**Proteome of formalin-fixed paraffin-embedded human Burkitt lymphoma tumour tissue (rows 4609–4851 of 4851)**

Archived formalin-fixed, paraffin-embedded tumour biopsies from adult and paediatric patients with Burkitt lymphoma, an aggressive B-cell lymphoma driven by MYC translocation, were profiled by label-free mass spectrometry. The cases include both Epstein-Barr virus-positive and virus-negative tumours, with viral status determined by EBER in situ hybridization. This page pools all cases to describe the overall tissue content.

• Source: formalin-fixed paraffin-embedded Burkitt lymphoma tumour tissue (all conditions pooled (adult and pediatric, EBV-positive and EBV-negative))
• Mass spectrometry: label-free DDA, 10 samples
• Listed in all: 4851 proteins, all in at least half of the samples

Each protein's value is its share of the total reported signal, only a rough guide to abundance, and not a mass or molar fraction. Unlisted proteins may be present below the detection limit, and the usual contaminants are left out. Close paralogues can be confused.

| Rank | Gene | Amount (ppm) | Seen in |
| --- | --- | --- | --- |
| 4609 | ACTR3B | 2.6 | 9/10 |
| 4610 | GPAT4 | 2.6 | 8/10 |
| 4611 | RAB23 | 2.6 | 9/10 |
| 4612 | ACSS2 | 2.6 | 10/10 |
| 4613 | MBD1 | 2.6 | 9/10 |
| 4614 | TMEM119 | 2.6 | 9/10 |
| 4615 | ANKHD1 | 2.6 | 10/10 |
| 4616 | KRT20 | 2.6 | 5/10 |
| 4617 | RALGAPB | 2.6 | 8/10 |
| 4618 | CEACAM8 | 2.6 | 8/10 |
| 4619 | GLRX5 | 2.6 | 9/10 |
| 4620 | MANBA | 2.6 | 8/10 |
| 4621 | HSPA12B | 2.6 | 10/10 |
| 4622 | PLOD1 | 2.6 | 7/10 |
| 4623 | POGK | 2.6 | 10/10 |
| 4624 | PEX19 | 2.6 | 10/10 |
| 4625 | FARS2 | 2.5 | 10/10 |
| 4626 | POLRMT | 2.5 | 10/10 |
| 4627 | PAN2 | 2.5 | 10/10 |
| 4628 | GGACT | 2.5 | 7/10 |
| 4629 | UBE2R2 | 2.5 | 6/10 |
| 4630 | CENPB | 2.5 | 8/10 |
| 4631 | DENND4B | 2.5 | 10/10 |
| 4632 | RAMAC | 2.5 | 10/10 |
| 4633 | MROH1 | 2.5 | 10/10 |
| 4634 | PTGFRN | 2.5 | 8/10 |
| 4635 | CHD9 | 2.5 | 7/10 |
| 4636 | ATP2B4 | 2.5 | 6/10 |
| 4637 | RBM4B | 2.5 | 8/10 |
| 4638 | CEP41 | 2.4 | 9/10 |
| 4639 | TSR3 | 2.4 | 9/10 |
| 4640 | PGM2L1 | 2.4 | 10/10 |
| 4641 | PRKD3 | 2.4 | 10/10 |
| 4642 | RERE | 2.4 | 9/10 |
| 4643 | DPH2 | 2.4 | 10/10 |
| 4644 | CYP2U1 | 2.4 | 10/10 |
| 4645 | CAP2 | 2.4 | 7/10 |
| 4646 | RTN1 | 2.4 | 8/10 |
| 4647 | PPP1R14B | 2.4 | 5/10 |
| 4648 | USP19 | 2.4 | 10/10 |
| 4649 | STIM2 | 2.4 | 10/10 |
| 4650 | PROCR | 2.4 | 10/10 |
| 4651 | ENG | 2.4 | 10/10 |
| 4652 | B3GAT3 | 2.4 | 10/10 |
| 4653 | UQCC1 | 2.4 | 10/10 |
| 4654 | FAM91A1 | 2.4 | 10/10 |
| 4655 | GALT | 2.4 | 9/10 |
| 4656 | BIN2 | 2.4 | 8/10 |
| 4657 | JAK3 | 2.3 | 7/10 |
| 4658 | SYNPO | 2.3 | 10/10 |
| 4659 | EGLN1 | 2.3 | 10/10 |
| 4660 | CMPK2 | 2.3 | 9/10 |
| 4661 | ATAD5 | 2.3 | 9/10 |
| 4662 | RAB13 | 2.3 | 8/10 |
| 4663 | ALDH3B1 | 2.3 | 9/10 |
| 4664 | MINPP1 | 2.3 | 10/10 |
| 4665 | ATP5IF1 | 2.3 | 10/10 |
| 4666 | RGS14 | 2.3 | 10/10 |
| 4667 | AKAP9 | 2.3 | 10/10 |
| 4668 | OMA1 | 2.3 | 7/10 |
| 4669 | GUCY1B1 | 2.3 | 7/10 |
| 4670 | ACTR10 | 2.3 | 6/10 |
| 4671 | CDH13 | 2.3 | 6/10 |
| 4672 | MYH7 | 2.3 | 5/10 |
| 4673 | DDX28 | 2.2 | 6/10 |
| 4674 | DOCK6 | 2.2 | 10/10 |
| 4675 | HSPA6 | 2.2 | 6/10 |
| 4676 | KIF13B | 2.2 | 8/10 |
| 4677 | FAS | 2.2 | 10/10 |
| 4678 | ADD2 | 2.2 | 6/10 |
| 4679 | UFSP2 | 2.2 | 10/10 |
| 4680 | DNAJC1 | 2.2 | 10/10 |
| 4681 | NIN | 2.2 | 6/10 |
| 4682 | HLA-DMA | 2.1 | 10/10 |
| 4683 | AGA | 2.1 | 9/10 |
| 4684 | ENPEP | 2.1 | 8/10 |
| 4685 | AP4B1 | 2.1 | 10/10 |
| 4686 | SLC4A2 | 2.1 | 8/10 |
| 4687 | ARHGAP35 | 2.1 | 10/10 |
| 4688 | ARHGAP18 | 2.1 | 10/10 |
| 4689 | STAT5B | 2.1 | 10/10 |
| 4690 | UBR2 | 2.1 | 9/10 |
| 4691 | GCHFR | 2.1 | 9/10 |
| 4692 | MBNL3 | 2.1 | 7/10 |
| 4693 | RAP2C | 2 | 10/10 |
| 4694 | IFT25 | 2 | 7/10 |
| 4695 | GTSF1 | 2 | 10/10 |
| 4696 | KIDINS220 | 2 | 10/10 |
| 4697 | IGFBP7 | 2 | 7/10 |
| 4698 | ADPRH | 2 | 9/10 |
| 4699 | HEBP2 | 2 | 8/10 |
| 4700 | PPP1R12B | 2 | 5/10 |
| 4701 | CUL7 | 2 | 10/10 |
| 4702 | FBXO21 | 2 | 10/10 |
| 4703 | ERCC2 | 2 | 7/10 |
| 4704 | TRIP6 | 2 | 7/10 |
| 4705 | RBBP6 | 2 | 8/10 |
| 4706 | SEPTIN10 | 1.9 | 10/10 |
| 4707 | TARBP1 | 1.9 | 10/10 |
| 4708 | EPN3 | 1.9 | 7/10 |
| 4709 | UNG | 1.9 | 8/10 |
| 4710 | CSNK1E | 1.9 | 8/10 |
| 4711 | NAAA | 1.9 | 9/10 |
| 4712 | MLPH | 1.9 | 7/10 |
| 4713 | SLC15A3 | 1.9 | 10/10 |
| 4714 | NT5E | 1.9 | 6/10 |
| 4715 | KIF23 | 1.9 | 8/10 |
| 4716 | LILRB5 | 1.9 | 8/10 |
| 4717 | CBR3 | 1.9 | 10/10 |
| 4718 | TUBB8B | 1.9 | 8/10 |
| 4719 | CWC27 | 1.8 | 7/10 |
| 4720 | SPI1 | 1.8 | 7/10 |
| 4721 | NAA16 | 1.8 | 8/10 |
| 4722 | DDX55 | 1.8 | 10/10 |
| 4723 | ABAT | 1.8 | 9/10 |
| 4724 | HMBS | 1.8 | 10/10 |
| 4725 | TERF1 | 1.8 | 7/10 |
| 4726 | GSTM2 | 1.8 | 9/10 |
| 4727 | BMP2K | 1.8 | 5/10 |
| 4728 | IGHV5-10-1 | 1.7 | 5/10 |
| 4729 | BCAP29 | 1.7 | 9/10 |
| 4730 | TNS2 | 1.7 | 8/10 |
| 4731 | GON7 | 1.7 | 6/10 |
| 4732 | SLC7A6 | 1.7 | 8/10 |
| 4733 | HYCC1 | 1.7 | 10/10 |
| 4734 | VPS26B | 1.7 | 8/10 |
| 4735 | NHEJ1 | 1.7 | 10/10 |
| 4736 | POLR3A | 1.7 | 10/10 |
| 4737 | GRAMD4 | 1.7 | 7/10 |
| 4738 | ERLIN1 | 1.7 | 8/10 |
| 4739 | EIF4E2 | 1.6 | 8/10 |
| 4740 | SLC39A14 | 1.6 | 9/10 |
| 4741 | MB | 1.6 | 5/10 |
| 4742 | EMC4 | 1.6 | 10/10 |
| 4743 | PEX6 | 1.6 | 10/10 |
| 4744 | TCEAL5 | 1.6 | 6/10 |
| 4745 | KMT2D | 1.6 | 7/10 |
| 4746 | INTS15 | 1.6 | 10/10 |
| 4747 | LIPF | 1.6 | 8/10 |
| 4748 | TUT4 | 1.6 | 10/10 |
| 4749 | BAG3 | 1.6 | 10/10 |
| 4750 | VPS50 | 1.6 | 10/10 |
| 4751 | NAA20 | 1.6 | 8/10 |
| 4752 | ATF7IP | 1.5 | 6/10 |
| 4753 | NMES1 | 1.5 | 6/10 |
| 4754 | SETD1A | 1.5 | 6/10 |
| 4755 | NCOA3 | 1.5 | 6/10 |
| 4756 | TAF4 | 1.5 | 6/10 |
| 4757 | ATR | 1.4 | 8/10 |
| 4758 | IGHV2-70D | 1.4 | 6/10 |
| 4759 | UAP1 | 1.4 | 10/10 |
| 4760 | ERLEC1 | 1.4 | 8/10 |
| 4761 | FCGR2B | 1.4 | 8/10 |
| 4762 | TBCEL | 1.4 | 9/10 |
| 4763 | FKBP8 | 1.3 | 10/10 |
| 4764 | TRAPPC10 | 1.3 | 10/10 |
| 4765 | DDX59 | 1.3 | 10/10 |
| 4766 | RETSAT | 1.3 | 10/10 |
| 4767 | ELN | 1.3 | 6/10 |
| 4768 | ACTN2 | 1.3 | 10/10 |
| 4769 | USP22 | 1.3 | 9/10 |
| 4770 | WWP2 | 1.3 | 7/10 |
| 4771 | RAB33B | 1.3 | 5/10 |
| 4772 | BCL3 | 1.3 | 10/10 |
| 4773 | LZTFL1 | 1.3 | 5/10 |
| 4774 | TBC1D24 | 1.2 | 6/10 |
| 4775 | RAB43 | 1.2 | 5/10 |
| 4776 | CLCN6 | 1.2 | 10/10 |
| 4777 | PAPOLG | 1.2 | 7/10 |
| 4778 | SENP6 | 1.2 | 8/10 |
| 4779 | BRAF | 1.2 | 10/10 |
| 4780 | TONSL | 1.2 | 8/10 |
| 4781 | ASPSCR1 | 1.2 | 10/10 |
| 4782 | RASSF5 | 1.2 | 9/10 |
| 4783 | SETX | 1.2 | 9/10 |
| 4784 | IGHV3-13 | 1.1 | 7/10 |
| 4785 | H3C15 | 1.1 | 5/10 |
| 4786 | POLR3C | 1.1 | 8/10 |
| 4787 | DSG3 | 1.1 | 10/10 |
| 4788 | TOP3A | 1.1 | 5/10 |
| 4789 | IDO1 | 1.1 | 7/10 |
| 4790 | IGFALS | 1.1 | 9/10 |
| 4791 | IGHV3-43D | 1.1 | 8/10 |
| 4792 | CIZ1 | 1.1 | 9/10 |
| 4793 | RIPK2 | 1.1 | 10/10 |
| 4794 | INO80B | 1.1 | 10/10 |
| 4795 | PRKAR1B | 1.1 | 10/10 |
| 4796 | MINK1 | 1 | 6/10 |
| 4797 | TBCK | 1 | 10/10 |
| 4798 | ZWILCH | 0.99 | 8/10 |
| 4799 | PTX3 | 0.99 | 5/10 |
| 4800 | ATG2B | 0.98 | 9/10 |
| 4801 | CNTRL | 0.97 | 6/10 |
| 4802 | LAMA3 | 0.97 | 7/10 |
| 4803 | MMS22L | 0.96 | 9/10 |
| 4804 | CEACAM6 | 0.95 | 7/10 |
| 4805 | ISOC2 | 0.94 | 8/10 |
| 4806 | MYO6 | 0.92 | 10/10 |
| 4807 | POLE2 | 0.91 | 6/10 |
| 4808 | PFN2 | 0.91 | 8/10 |
| 4809 | AGO3 | 0.89 | 8/10 |
| 4810 | CENPH | 0.87 | 9/10 |
| 4811 | PRKCH | 0.87 | 7/10 |
| 4812 | SMG1 | 0.87 | 10/10 |
| 4813 | STAB1 | 0.85 | 8/10 |
| 4814 | PAPLN | 0.84 | 10/10 |
| 4815 | AKR1C1 | 0.84 | 5/10 |
| 4816 | MXRA7 | 0.84 | 8/10 |
| 4817 | RCOR3 | 0.82 | 6/10 |
| 4818 | FCRL5 | 0.81 | 10/10 |
| 4819 | STK3 | 0.8 | 8/10 |
| 4820 | GPD1 | 0.8 | 7/10 |
| 4821 | RBCK1 | 0.79 | 7/10 |
| 4822 | PLS1 | 0.79 | 7/10 |
| 4823 | NOTCH3 | 0.79 | 10/10 |
| 4824 | HSPA12A | 0.78 | 6/10 |
| 4825 | PRKD1 | 0.77 | 10/10 |
| 4826 | KIF20B | 0.76 | 6/10 |
| 4827 | NT5DC2 | 0.75 | 6/10 |
| 4828 | MALT1 | 0.74 | 8/10 |
| 4829 | CLSTN1 | 0.72 | 10/10 |
| 4830 | LAD1 | 0.68 | 5/10 |
| 4831 | TRIO | 0.63 | 8/10 |
| 4832 | DNMT3A | 0.59 | 5/10 |
| 4833 | BABAM1 | 0.56 | 6/10 |
| 4834 | ANXA10 | 0.56 | 5/10 |
| 4835 | VCAM1 | 0.49 | 5/10 |
| 4836 | S100A14 | 0.48 | 5/10 |
| 4837 | IGFBP2 | 0.47 | 5/10 |
| 4838 | F10 | 0.46 | 5/10 |
| 4839 | PKP1 | 0.45 | 5/10 |
| 4840 | SCCPDH | 0.44 | 6/10 |
| 4841 | WASHC2C | 0.38 | 5/10 |
| 4842 | INSR | 0.37 | 8/10 |
| 4843 | LCN2 | 0.33 | 6/10 |
| 4844 | SLFN11 | 0.32 | 5/10 |
| 4845 | EPB41L1 | 0.31 | 7/10 |
| 4846 | ACTL8 | 0.29 | 6/10 |
| 4847 | AGR3 | 0.27 | 5/10 |
| 4848 | RAB27B | 0.27 | 5/10 |
| 4849 | PDE4DIP | 0.26 | 7/10 |
| 4850 | LRRC41 | 0.25 | 10/10 |
| 4851 | PXN | 0.14 | 5/10 |